# Proteins of the human cephalic vein at the fistula site in end-stage renal disease patients (rows 1–334 of 668)

Patients with end-stage renal disease on hemodialysis usually need an arteriovenous fistula, in which a forearm vein such as the cephalic vein is joined to an artery to give a high-flow access. This vein tissue was taken from the planned anastomosis site during first fistula surgery, before the vein had been exposed to arterial flow. It was quantified with isobaric tandem mass tags.

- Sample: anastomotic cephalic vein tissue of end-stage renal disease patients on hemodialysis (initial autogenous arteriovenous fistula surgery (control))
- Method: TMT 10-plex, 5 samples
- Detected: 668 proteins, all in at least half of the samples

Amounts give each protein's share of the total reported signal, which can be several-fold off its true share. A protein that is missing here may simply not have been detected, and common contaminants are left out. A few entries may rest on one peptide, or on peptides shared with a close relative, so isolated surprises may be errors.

Filamin-A (FLNA): 10%; Albumin (ALB): 6.4%; Hemoglobin subunit alpha (HBA1): 4.9%; Hemoglobin subunit beta (HBB): 4.5%; Desmin (DES): 4.4%; Transgelin (TAGLN): 3.4%; Vimentin (VIM): 3.2%; Collagen alpha-2(I) chain (COL1A2): 2.5%; Collagen alpha-1(I) chain (COL1A1): 2.5%; Decorin (DCN): 2.5%; Collagen alpha-1(VI) chain (COL6A1): 2.3%; Lumican (LUM): 2.2%; Myosin light polypeptide 6 (MYL6): 1.7%; Prolargin (PRELP): 1.5%; Vinculin (VCL): 1.5%; Biglycan (BGN): 1.5%; Glyceraldehyde-3-phosphate dehydrogenase (GAPDH): 1.4%; Calponin-1 (CNN1): 1.4%; Fibrinogen alpha chain (FGA): 1.4%; Tropomyosin beta chain (TPM2): 1.3%; Fibrinogen beta chain (FGB): 1.3%; Prelamin-A/C (LMNA): 1.1%; Basement membrane-specific heparan sulfate proteoglycan core protein (HSPG2): 1.1%.
Cysteine and glycine-rich protein 1 (CSRP1): 0.96%; Fibrinogen gamma chain (FGG): 0.86%; Myosin-9 (MYH9): 0.82%; Protein S100-A6 (S100A6): 0.81%; Fibronectin (FN1): 0.8%; Alpha-1-antitrypsin (SERPINA1): 0.8%; Talin-1 (TLN1): 0.75%; Mimecan (OGN): 0.69%; Gelsolin (GSN): 0.66%; Heat shock protein beta-1 (HSPB1): 0.6%; Apolipoprotein A-I (APOA1): 0.58%; Immunoglobulin heavy constant gamma 1 (IGHG1): 0.55%; Alpha-actinin-1 (ACTN1): 0.53%; Neuroblast differentiation-associated protein AHNAK (AHNAK): 0.53%; Tropomyosin alpha-1 chain (TPM1): 0.51%; Carbonic anhydrase 1 (CA1): 0.5%; Actin, cytoplasmic 1 (ACTB): 0.49%; Filamin-C (FLNC): 0.43%; Fibrillin-1 (FBN1): 0.43%; Haptoglobin (HP): 0.42%; Peroxiredoxin-2 (PRDX2): 0.42%; Serotransferrin (TF): 0.39%; Galectin-1 (LGALS1): 0.37%.
Caveolae-associated protein 1 (CAVIN1): 0.37%; Immunoglobulin heavy constant gamma 2 (IGHG2): 0.36%; Collagen alpha-1(XIV) chain (COL14A1): 0.34%; Hemoglobin subunit delta (HBD): 0.33%; Laminin subunit beta-2 (LAMB2): 0.33%; Actin, aortic smooth muscle (ACTA2): 0.33%; Peptidyl-prolyl cis-trans isomerase A (PPIA): 0.32%; Lipoma-preferred partner (LPP): 0.32%; Asporin (ASPN): 0.32%; Annexin A5 (ANXA5): 0.31%; Alpha-actinin-4 (ACTN4): 0.31%; Amine oxidase [copper-containing] 3 (AOC3): 0.31%; Collagen alpha-1(III) chain (COL3A1): 0.3%; Collagen alpha-2(VI) chain (COL6A2): 0.29%; Myosin regulatory light polypeptide 9 (MYL9): 0.28%; Annexin A1 (ANXA1): 0.27%; Alpha-enolase (ENO1): 0.27%; Histone H4 (H4C1): 0.27%; Plectin (PLEC): 0.26%; Myosin-10 (MYH10): 0.26%; Elongation factor 1-alpha 1 (EEF1A1): 0.26%; Annexin A6 (ANXA6): 0.25%; Immunoglobulin lambda constant 2 (IGLC2): 0.25%.
Peroxiredoxin-1 (PRDX1): 0.24%; Versican core protein (VCAN): 0.23%; Transforming growth factor-beta-induced protein ig-h3 (TGFBI): 0.22%; Extracellular superoxide dismutase [Cu-Zn] (SOD3): 0.22%; Fructose-bisphosphate aldolase A (ALDOA): 0.22%; Nidogen-1 (NID1): 0.2%; Annexin A2 (ANXA2): 0.19%; Creatine kinase B-type (CKB): 0.19%; Caveolin-1 (CAV1): 0.18%; Heat shock 70 kDa protein 1A (HSPA1A): 0.18%; Myosin light chain kinase, smooth muscle (MYLK): 0.17%; Alpha-2-macroglobulin (A2M): 0.17%; Protein S100-A4 (S100A4): 0.17%; Tenascin-X (TNXB): 0.16%; Phosphoglycerate kinase 1 (PGK1): 0.16%; Band 3 anion transport protein (SLC4A1): 0.16%; Triosephosphate isomerase (TPI1): 0.16%; Perilipin-4 (PLIN4): 0.15%; Laminin subunit gamma-1 (LAMC1): 0.15%; Complement C3 (C3): 0.15%; Four and a half LIM domains protein 1 (FHL1): 0.15%; Serum amyloid P-component (APCS): 0.15%; Profilin-1 (PFN1): 0.14%.
LIM and SH3 domain protein 1 (LASP1): 0.12%; WD repeat-containing protein 1 (WDR1): 0.12%; Heat shock cognate 71 kDa protein (HSPA8): 0.12%; Dihydropyrimidinase-related protein 3 (DPYSL3): 0.12%; Immunoglobulin lambda-1 light chain (P0DOX8): 0.12%; Immunoglobulin heavy constant mu (IGHM): 0.12%; Heat shock protein beta-6 (HSPB6): 0.12%; Myosin-11 (MYH11): 0.12%; Collagen alpha-2(IV) chain (COL4A2): 0.11%; Apolipoprotein A-II (APOA2): 0.11%; L-lactate dehydrogenase B chain (LDHB): 0.11%; Collagen alpha-3(VI) chain (COL6A3): 0.1%; EH domain-containing protein 2 (EHD2): 0.1%; Tensin-1 (TNS1): 0.1%; Fibulin-1 (FBLN1): 0.1%; Palladin (PALLD): 0.1%; Smoothelin (SMTN): 0.1%; Transgelin-2 (TAGLN2): 0.1%; Tubulin beta chain (TUBB): 0.096%; Collagen alpha-1(IV) chain (COL4A1): 0.094%; Caveolae-associated protein 3 (CAVIN3): 0.093%; Lysozyme C (LYZ): 0.09%; Histone H2A type 2-B (H2AC21): 0.087%.
Alpha-crystallin B chain (CRYAB): 0.087%; Microfibril-associated glycoprotein 4 (MFAP4): 0.083%; Immunoglobulin heavy constant alpha 1 (IGHA1): 0.083%; Immunoglobulin kappa constant (IGKC): 0.082%; ATP synthase F(1) complex subunit beta, mitochondrial (ATP5F1B): 0.081%; Phosphoglucomutase-like protein 5 (PGM5): 0.081%; Synaptopodin-2 (SYNPO2): 0.08%; Phosphatidylethanolamine-binding protein 1 (PEBP1): 0.08%; Sorbin and SH3 domain-containing protein 1 (SORBS1): 0.08%; Amine oxidase [flavin-containing] B (MAOB): 0.077%; Synemin (SYNM): 0.076%; Dihydropyrimidinase-related protein 2 (DPYSL2): 0.076%; Target of Nesh-SH3 (ABI3BP): 0.075%; Leiomodin-1 (LMOD1): 0.075%; EMILIN-1 (EMILIN1): 0.072%; ATP synthase F(1) complex subunit alpha, mitochondrial (ATP5F1A): 0.072%; Carbonic anhydrase 2 (CA2): 0.072%; Moesin (MSN): 0.071%; Destrin (DSTN): 0.071%; Annexin A4 (ANXA4): 0.07%; Collagen alpha-1(XVIII) chain (COL18A1): 0.07%; Clusterin (CLU): 0.068%; NADH-cytochrome b5 reductase 3 (CYB5R3): 0.068%.
Cysteine-rich protein 1 (CRIP1): 0.068%; L-lactate dehydrogenase A chain (LDHA): 0.067%; Complement C4-A (C4A): 0.064%; Laminin subunit alpha-4 (LAMA4): 0.063%; Myosin regulatory light chain 12B (MYL12B): 0.062%; Aldehyde dehydrogenase X, mitochondrial (ALDH1B1): 0.061%; Zyxin (ZYX): 0.06%; Laminin subunit alpha-5 (LAMA5): 0.06%; Glycogen phosphorylase, brain form (PYGB): 0.059%; Fibromodulin (FMOD): 0.058%; Structural maintenance of chromosomes protein 1A (SMC1A): 0.058%; Immunoglobulin heavy constant gamma 3 (IGHG3): 0.058%; Protein disulfide-isomerase A3 (PDIA3): 0.058%; Scaffold protein ILK (ILK): 0.057%; Coronin-1C (CORO1C): 0.056%; Ras suppressor protein 1 (RSU1): 0.055%; Spectrin beta chain, non-erythrocytic 1 (SPTBN1): 0.055%; Cell surface glycoprotein MUC18 (MCAM): 0.055%; Protein-glutamine gamma-glutamyltransferase 2 (TGM2): 0.054%; Hemopexin (HPX): 0.054%; Ubiquitin-ribosomal protein eL40 fusion protein (UBA52): 0.054%; Trifunctional enzyme subunit alpha, mitochondrial (HADHA): 0.054%; Periostin (POSTN): 0.049%.
PDZ and LIM domain protein 3 (PDLIM3): 0.049%; Spectrin alpha chain, erythrocytic 1 (SPTA1): 0.049%; Thrombospondin-1 (THBS1): 0.049%; Caldesmon (CALD1): 0.048%; Tenascin (TNC): 0.047%; Phosphoglycerate mutase 1 (PGAM1): 0.047%; Apolipoprotein A-IV (APOA4): 0.047%; Collagen alpha-2(V) chain (COL5A2): 0.046%; Neutrophil defensin 1 (DEFA1): 0.046%; Calreticulin (CALR): 0.045%; EGF-containing fibulin-like extracellular matrix protein 1 (EFEMP1): 0.045%; Integrin beta-1 (ITGB1): 0.045%; Hemoglobin subunit gamma-1 (HBG1): 0.044%; Tropomyosin alpha-4 chain (TPM4): 0.042%; Superoxide dismutase [Mn], mitochondrial (SOD2): 0.042%; Sorbin and SH3 domain-containing protein 2 (SORBS2): 0.042%; Endoplasmin (HSP90B1): 0.041%; Collagen alpha-1(V) chain (COL5A1): 0.04%; Spectrin alpha chain, non-erythrocytic 1 (SPTAN1): 0.039%; Acrosomal protein KIAA1210 (KIAA1210): 0.039%; Calmodulin (P62158): 0.038%; Zinc finger protein 648 (ZNF648): 0.038%; Adenylyl cyclase-associated protein 1 (CAP1): 0.038%.
14-3-3 protein zeta/delta (YWHAZ): 0.037%; Flavin reductase (NADPH) (BLVRB): 0.037%; Sarcolemmal membrane-associated protein (SLMAP): 0.036%; Cofilin-2 (CFL2): 0.036%; Heterogeneous nuclear ribonucleoproteins A2/B1 (HNRNPA2B1): 0.035%; Complement factor D (CFD): 0.035%; Malate dehydrogenase, mitochondrial (MDH2): 0.034%; Histone H2A type 2-C (H2AC20): 0.034%; Histone H1.4 (H1-4): 0.034%; Galectin-3 (LGALS3): 0.033%; Ankyrin-1 (ANK1): 0.033%; Fibulin-2 (FBLN2): 0.033%; Integrin alpha-1 (ITGA1): 0.032%; Fermitin family homolog 2 (FERMT2): 0.032%; Endoplasmic reticulum chaperone BiP (HSPA5): 0.032%; Spectrin beta chain, erythrocytic (SPTB): 0.032%; Clathrin heavy chain 1 (CLTC): 0.031%; Nucleophosmin (NPM1): 0.031%; Acetyl-CoA acetyltransferase, mitochondrial (ACAT1): 0.031%; Heat shock protein HSP 90-alpha (HSP90AA1): 0.03%; Lamin-B2 (LMNB2): 0.03%; Septin-7 (SEPTIN7): 0.029%; Catalase (CAT): 0.029%.
PDZ and LIM domain protein 5 (PDLIM5): 0.029%; Immunoglobulin kappa variable 4-1 (IGKV4-1): 0.029%; CD59 glycoprotein (CD59): 0.028%; Alcohol dehydrogenase class-3 (ADH5): 0.028%; Septin-2 (SEPTIN2): 0.027%; Beta-2-glycoprotein 1 (APOH): 0.027%; Immunoglobulin heavy constant gamma 4 (IGHG4): 0.027%; Annexin A7 (ANXA7): 0.027%; Fibulin-5 (FBLN5): 0.026%; Annexin A11 (ANXA11): 0.026%; Protein S100-A10 (S100A10): 0.026%; Ribosome-binding protein 1 (RRBP1): 0.026%; Transitional endoplasmic reticulum ATPase (VCP): 0.026%; Unconventional myosin-Ic (MYO1C): 0.026%; Adapter SH3BGRL (SH3BGRL): 0.025%; Reticulon-4 (RTN4): 0.025%; Ras-related protein R-Ras (RRAS): 0.025%; Tubulointerstitial nephritis antigen-like (TINAGL1): 0.024%; Plasminogen (PLG): 0.024%; Cytochrome c oxidase subunit 5B, mitochondrial (COX5B): 0.024%; Glutathione S-transferase omega-1 (GSTO1): 0.024%; Apolipoprotein C-III (APOC3): 0.023%; Aldehyde dehydrogenase 1A1 (ALDH1A1): 0.023%.
10 kDa heat shock protein, mitochondrial (HSPE1): 0.023%; Calnexin (CANX): 0.022%; Complement factor H (CFH): 0.022%; Tubulin beta-4B chain (TUBB4B): 0.022%; ATP-dependent 6-phosphofructokinase, platelet type (PFKP): 0.021%; PDZ and LIM domain protein 1 (PDLIM1): 0.021%; Glucose-6-phosphate isomerase (GPI): 0.021%; 14-3-3 protein epsilon (YWHAE): 0.021%; Peroxiredoxin-6 (PRDX6): 0.021%; PDZ and LIM domain protein 7 (PDLIM7): 0.02%; Glutathione S-transferase P (GSTP1): 0.02%; Protein S100-A11 (S100A11): 0.02%; LIM and cysteine-rich domains protein 1 (LMCD1): 0.02%; Dihydrolipoyllysine-residue succinyltransferase component of 2-oxoglutarate dehydrogenase complex, mitochondrial (DLST): 0.019%; Beta-1-syntrophin (SNTB1): 0.019%; Lactotransferrin (LTF): 0.019%; Alpha-1-acid glycoprotein 1 (ORM1): 0.019%; Peptidyl-prolyl cis-trans isomerase B (PPIB): 0.019%; 14-3-3 protein beta/alpha (YWHAB): 0.019%; Supervillin (SVIL): 0.018%; Vitamin D-binding protein (GC): 0.018%; Ras-related protein Rab-11A (RAB11A): 0.018%; Histone H2A.V (H2AZ2): 0.018%.
14-3-3 protein gamma (YWHAG): 0.018%; Adipocyte enhancer-binding protein 1 (AEBP1): 0.018%; Glutamate dehydrogenase 1, mitochondrial (GLUD1): 0.017%; Inter-alpha-trypsin inhibitor heavy chain H1 (ITIH1): 0.017%; Cytochrome b-c1 complex subunit 2, mitochondrial (UQCRC2): 0.017%; Latent-transforming growth factor beta-binding protein 2 (LTBP2): 0.017%; Cytoskeleton-associated protein 4 (CKAP4): 0.017%; Transthyretin (TTR): 0.016%; Protein disulfide-isomerase (P4HB): 0.016%; Elongation factor 2 (EEF2): 0.016%; Complement C1q subcomponent subunit B (C1QB): 0.016%; Caveolae-associated protein 2 (CAVIN2): 0.016%; Serpin H1 (SERPINH1): 0.016%; Apolipoprotein B-100 (APOB): 0.016%; Cofilin-1 (CFL1): 0.016%; Zinc-alpha-2-glycoprotein (AZGP1): 0.016%; Superoxide dismutase [Cu-Zn] (SOD1): 0.016%; Inter-alpha-trypsin inhibitor heavy chain H2 (ITIH2): 0.016%; Ras GTPase-activating-like protein IQGAP1 (IQGAP1): 0.015%; LIM and senescent cell antigen-like-containing domain protein 1 (LIMS1): 0.015%; C-Jun-amino-terminal kinase-interacting protein 4 (SPAG9): 0.015%; Immunoglobulin kappa variable 3-15 (IGKV3-15): 0.015%; 60 kDa heat shock protein, mitochondrial (HSPD1): 0.015%.
Procollagen C-endopeptidase enhancer 1 (PCOLCE): 0.014%; Rab GDP dissociation inhibitor beta (GDI2): 0.014%; Histone H2B type 1-L (H2BC13): 0.014%; Heat shock protein HSP 90-beta (HSP90AB1): 0.014%; Kininogen-1 (KNG1): 0.014%; Gamma-synuclein (SNCG): 0.014%; Protein S100-A8 (S100A8): 0.014%; Calpastatin (CAST): 0.014%; Thioredoxin-dependent peroxide reductase, mitochondrial (PRDX3): 0.014%; Pro-interleukin-16 (IL16): 0.014%; Immunoglobulin heavy variable 6-1 (IGHV6-1): 0.013%; NAD(P) transhydrogenase, mitochondrial (NNT): 0.013%; Microtubule-associated protein 1B (MAP1B): 0.013%; Prostacyclin synthase (PTGIS): 0.013%; Heterogeneous nuclear ribonucleoprotein C-like 1 (HNRNPCL1): 0.013%; Ras-related protein Rab-1A (RAB1A): 0.013%; Proteolipid protein 2 (PLP2): 0.013%; Small ribosomal subunit protein eS10 (RPS10): 0.013%; Putative annexin A2-like protein (ANXA2P2): 0.013%; Cytoplasmic dynein 1 heavy chain 1 (DYNC1H1): 0.013%; T-complex protein 1 subunit theta (CCT8): 0.013%; Cytochrome c oxidase subunit 2 (MT-CO2): 0.012%; Septin-11 (SEPTIN11): 0.012%.
MICOS complex subunit MIC60 (IMMT): 0.012%; Transforming growth factor beta-1-induced transcript 1 protein (TGFB1I1): 0.012%; S-formylglutathione hydrolase (ESD): 0.012%; Histone H2B type 2-E (H2BC21): 0.012%; LIM domain-binding protein 3 (LDB3): 0.012%; Golgi-associated plant pathogenesis-related protein 1 (GLIPR2): 0.012%; Protein S100-A9 (S100A9): 0.012%; Ribonuclease inhibitor (RNH1): 0.011%; Immunoglobulin heavy variable 1-3 (IGHV1-3): 0.011%; Histone H2A type 1-C (H2AC6): 0.011%; Hepatoma-derived growth factor (HDGF): 0.011%; Protein-L-isoaspartate(D-aspartate) O-methyltransferase (PCMT1): 0.011%; Heat shock protein beta-7 (HSPB7): 0.011%; Glycogenin-1 (GYG1): 0.011%; Protein AMBP (AMBP): 0.011%; Immunoglobulin kappa variable 3-20 (IGKV3-20): 0.011%; Protein phosphatase 1 regulatory subunit 12A (PPP1R12A): 0.011%; Protein FAM81A (FAM81A): 0.011%; 14-3-3 protein eta (YWHAH): 0.011%; Non-selective voltage-gated ion channel VDAC2 (VDAC2): 0.011%; KN motif and ankyrin repeat domain-containing protein 2 (KANK2): 0.011%; Chymase (CMA1): 0.011%; Nidogen-2 (NID2): 0.011%.
von Willebrand factor (VWF): 0.011%; Rho GDP-dissociation inhibitor 1 (ARHGDIA): 0.011%; HLA class I histocompatibility antigen, B alpha chain (HLA-B): 0.011%; Programmed cell death 6-interacting protein (PDCD6IP): 0.01%; Malate dehydrogenase, cytoplasmic (MDH1): 0.01%; Complement C1q subcomponent subunit C (C1QC): 0.01%; Alpha-2-HS-glycoprotein (AHSG): 0.01%; Trifunctional enzyme subunit beta, mitochondrial (HADHB): 0.01%; Alpha-parvin (PARVA): 0.01%; Histone H1.0 (H1-0): 0.01%; Macrophage migration inhibitory factor (MIF): 0.01%; Eukaryotic initiation factor 4A-I (EIF4A1): 0.01%.

Values are each protein's share of the total measured signal in the sample, not absolute amounts. Filamin-A, desmin, transgelin, calponin-1 and tropomyosins reflect the smooth muscle of the vein media. Collagens I and VI, decorin, lumican, prolargin and biglycan make up the adventitial and medial matrix. Hemoglobins, albumin, fibrinogens and immunoglobulins come from blood retained in the vessel.